== ral-1 (RAL (Ras-related GTPase) homolog) in Caenorhabditis elegans ==

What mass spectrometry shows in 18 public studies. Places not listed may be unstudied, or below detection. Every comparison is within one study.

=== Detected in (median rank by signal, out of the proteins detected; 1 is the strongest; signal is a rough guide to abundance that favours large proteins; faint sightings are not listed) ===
dauer larva: rank 1200 of 3100 (1 study)
whole body: rank 1700 of 5100 (4 studies, 1600 to 1900)
larva: rank 1500 of 3300 (1 study)
adult worm: rank 1300 of 1900 (1 study)
whole animal: rank 2200 of 5000 (3 studies, 1600 to 2600)
gonad: rank 1600 of 2500 (1 study)
intestine: rank 1500 of 2100 (1 study)
young adult: rank 2300 of 5200 (2 studies, 2200 to 2500)
whole organism: rank 2400 of 4500 (5 studies, 1100 to 2700)

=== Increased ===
single whole adult Caenorhabditis elegans worms | adult day 10 vs adult day 1 | 1.6x (n=10)
single whole adult Caenorhabditis elegans worms | adult day 10 vs adult day 5 | 1.6x (n=10)
insoluble protein aggregates from Caenorhabditis elegans | day 6 vs day 0, wild type | 2x (n=3)
whole adult Caenorhabditis elegans worms fed E. coli HT115 | adult day 12 vs adult day 2, both control RNAi | 1.6x (n=5)
1-day-old adult Caenorhabditis elegans sek-1 mutant worms | cisplatin (300 ug/ml, 6 h) vs untreated, in sek-1 mutants | 1.4x (n=4)